Proteome of budding yeast (Saccharomyces cerevisiae) cells during synchronous meiotic divisions (1 to 278 of 3899)

Budding yeast cells were induced into meiosis, held at prophase I and then released so that they passed through the two meiotic divisions together; samples were taken at intervals across both divisions. Whole-cell protein digests from wild-type cells and from cells lacking Spo13 were labelled with isobaric tags. Spo13 is a meiosis-specific regulator that binds the Polo kinase Cdc5 and is needed for cells to carry out two distinct divisions; without it most cells undergo a single division. This page pools all strains and time points into one picture of what meiotic yeast cells contain.

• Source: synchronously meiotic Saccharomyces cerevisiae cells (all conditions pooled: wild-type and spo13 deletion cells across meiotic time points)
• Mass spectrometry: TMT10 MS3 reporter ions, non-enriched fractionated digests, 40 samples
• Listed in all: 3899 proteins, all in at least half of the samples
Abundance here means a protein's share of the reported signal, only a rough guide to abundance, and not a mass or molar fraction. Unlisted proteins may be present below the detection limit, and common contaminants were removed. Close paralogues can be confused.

ACS1: 0.89%; ENO1: 0.88%; ADH1: 0.87%; HSP82: 0.8%; CIT1: 0.78%; ALD4: 0.77%; ACO1: 0.73%; ATP1: 0.69%; PGK1: 0.67%; TDH1: 0.65%; ACH1: 0.65%; MLS1: 0.62%; TEF1: 0.62%; CDC19: 0.56%.
PCK1: 0.54%; KAR2: 0.47%; POR1: 0.46%; SSC1: 0.45%; ATP2: 0.45%; PDI1: 0.44%; FAS2: 0.43%; FUM1: 0.42%; SSA3: 0.42%; LPD1: 0.41%; HSP60: 0.41%; IDP2: 0.4%; PDC1: 0.38%; ACT1: 0.38%.
OM45: 0.37%; FOX2: 0.36%; ICL1: 0.36%; PDH1: 0.36%; LSC2: 0.35%; PET9: 0.35%; KGD1: 0.35%; FAS1: 0.34%; MCR1: 0.34%; GPM1: 0.34%; RPL3: 0.34%; STI1: 0.34%; CDC48: 0.32%; MDH1: 0.31%.
RPS1B: 0.3%; LEU1: 0.3%; QCR2: 0.3%; SAH1: 0.28%; TAL1: 0.28%; ACC1: 0.27%; LAT1: 0.27%; PGI1: 0.27%; CIT3: 0.27%; SDH1: 0.27%; IDH1: 0.27%; URA2: 0.26%; HSP104: 0.25%; RPS7A: 0.25%.
ERG13: 0.25%; PYC1: 0.25%; GPH1: 0.24%; AMS1: 0.24%; SSE1: 0.24%; ADH2: 0.24%; MET6: 0.23%; SOD1: 0.23%; BMH2: 0.23%; FAA1: 0.23%; GUT2: 0.23%; BAT2: 0.23%; COR1: 0.23%; CAR2: 0.23%.
HXK1: 0.22%; RPL8A: 0.22%; PEP4: 0.22%; GUS1: 0.22%; SCP160: 0.22%; MIR1: 0.22%; PMA1: 0.22%; RPL31A: 0.21%; ADK1: 0.21%; RPN2: 0.21%; FBA1: 0.21%; ALA1: 0.21%; GFA1: 0.21%; EIS1: 0.21%.
ATP3: 0.2%; BFR1: 0.2%; ATP4: 0.2%; GDH2: 0.2%; YNL015W: 0.2%; RPL14A/RPL14B: 0.2%; SSE2: 0.19%; TOM70: 0.19%; SHM2: 0.19%; TPI1: 0.19%; ATP5: 0.19%; SPR28: 0.19%; SPS2: 0.19%; PET10: 0.19%.
ERG6: 0.19%; CAT2: 0.19%; PFK1: 0.18%; PAB1: 0.18%; YEF3: 0.18%; YBR084C-A (NCSL01000019.1 13960-15035 ORF Verified Ribosomal 60S subunit protein L19A): 0.18%; ERG10: 0.18%; APE2: 0.18%; VTC4: 0.18%; ATP7: 0.18%; YGP1: 0.17%; ARG1: 0.17%; SES1: 0.17%; RPT5: 0.17%.
AAT2: 0.17%; GSP1/GSP2: 0.17%; RPL10: 0.17%; YIL069C (NCSL01000016.1 67670-68487 ORF Verified Protein component of the small (40S) ribosomal subunit): 0.17%; PFK2: 0.17%; VPS1: 0.17%; LSP1: 0.17%; CIT2: 0.17%; RPL9B: 0.17%; BGL2: 0.16%; YDR418W (NCSL01000055.1 29622-30119 ORF Verified Ribosomal 60S subunit protein L12A): 0.16%; CHC1: 0.16%; PRB1: 0.16%; ICL2: 0.16%.
PDA1: 0.16%; YDJ1: 0.16%; CLU1: 0.16%; TSA1: 0.16%; INO1: 0.16%; RPL6B: 0.16%; DPS1: 0.16%; CDC3: 0.16%; PGM2: 0.15%; RPS20: 0.15%; RPS2: 0.15%; GRS1: 0.15%; ADE17: 0.15%; RPP0: 0.15%.
ILV5: 0.15%; FBP1: 0.15%; RPS3: 0.15%; YGR130C: 0.15%; UGP1: 0.15%; NDI1: 0.15%; CYC1: 0.15%; TEF4: 0.15%; CYB2: 0.14%; ABF2: 0.14%; HTB1: 0.14%; YAT2: 0.14%; CPR1: 0.14%; TKL1: 0.14%.
CPR6: 0.14%; RPL11A/RPL11B: 0.14%; SBP1: 0.14%; RPL32: 0.14%; SSZ1: 0.14%; YNK1: 0.14%; PIL1: 0.14%; PES4: 0.13%; SAM2: 0.13%; RPS9B: 0.13%; LEU4: 0.13%; TMA19: 0.13%; GPD1: 0.13%; SCL1: 0.13%.
POX1: 0.13%; RPN1: 0.13%; RPT4: 0.13%; GND1: 0.13%; RPS31/UBI4: 0.13%; RIP1: 0.13%; RPL15A: 0.13%; RPS5: 0.13%; GCV2: 0.13%; RPL26A/RPL26B: 0.12%; ARA1: 0.12%; VMA2: 0.12%; QCR7: 0.12%; KGD2: 0.12%.
RPT3: 0.12%; CRC1: 0.12%; PRX1: 0.12%; RPL13B: 0.12%; RPS19B: 0.12%; FPR1: 0.12%; SGT2: 0.12%; LSC1: 0.12%; ETR1: 0.12%; YDR025W (NCSL01000013.1 21008-21817 ORF Verified Protein component of the small (40S) ribosomal subunit): 0.12%; ODC1: 0.12%; COX6: 0.12%; PSA1: 0.12%; GLK1: 0.12%.
VTC2: 0.12%; RPL23B: 0.12%; ZEO1: 0.12%; APE3: 0.12%; MIP6: 0.12%; ARC1: 0.12%; RPT6: 0.11%; HEF3: 0.11%; DAK1: 0.11%; ADE57: 0.11%; BDH1: 0.11%; IDH2: 0.11%; YBL072C: 0.11%; UBA1: 0.11%.
ADE6: 0.11%; CAM1: 0.11%; RPL18B: 0.11%; CAR1: 0.11%; ASC1: 0.11%; STM1: 0.11%; RPS17A/RPS17B: 0.11%; ALD6: 0.11%; RPL5: 0.11%; MRP8: 0.11%; GCV1: 0.11%; KAP123: 0.11%; TPM1: 0.11%; ARO1: 0.11%.
ADH3: 0.11%; MIA40: 0.11%; YPR132W (NCSL01000054.1 36383-37185 ORF Verified Ribosomal protein 28 (rp28) of the small (40S) ribosomal subunit): 0.11%; AIM41: 0.11%; ADE1: 0.11%; SEC53: 0.1%; TIM11: 0.1%; ADE13: 0.1%; RFA1: 0.1%; PMI40: 0.1%; IPP1: 0.1%; DUG1: 0.1%; ACB1: 0.1%; TUB2: 0.1%.
FAA4: 0.1%; HSP78: 0.1%; YDL083C (NCSL01000013.1 203499-204362 ORF Verified Protein component of the small (40S) ribosomal subunit): 0.1%; EFB1: 0.1%; CCT3: 0.099%; GDB1: 0.099%; CCT8: 0.098%; RPN9: 0.098%; EMI2: 0.098%; ADE3: 0.098%; RPL16A: 0.098%; SDH2: 0.097%; MDH3: 0.097%; URA3: 0.097%.
HOM6: 0.097%; CYS4: 0.097%; RPG1: 0.097%; SEC31: 0.096%; SUB2: 0.096%; TUF1: 0.096%; VAS1: 0.096%; GCD11: 0.095%; ADO1: 0.095%; CPR3: 0.095%; HXK2: 0.095%; SUP35: 0.095%; RPT1: 0.094%; GDI1: 0.094%.
PDB1: 0.094%; HSP12: 0.093%; AAC1: 0.093%; GLN4: 0.093%; ADY3: 0.092%; RPL17B: 0.092%; SMC3: 0.092%; PUT2: 0.092%; NUS1: 0.09%; RPL28: 0.09%; PCS60: 0.089%; SPS22: 0.089%.

Enzymes for using acetate and other two-carbon sources are prominent near the top, including acetyl-CoA synthetase ACS1, the glyoxylate-cycle enzymes malate synthase MLS1 and isocitrate lyase ICL1, the gluconeogenic PCK1 and many mitochondrial TCA-cycle and ATP synthase subunits. This fits respiring cells on a non-fermentable carbon source, the usual condition for yeast sporulation. Glycolytic enzymes, chaperones, actin and ribosomal proteins are also among the most abundant, as expected for whole-cell lysate. The 40 samples are successive time points from four timecourses, two per strain, not 40 independent cultures.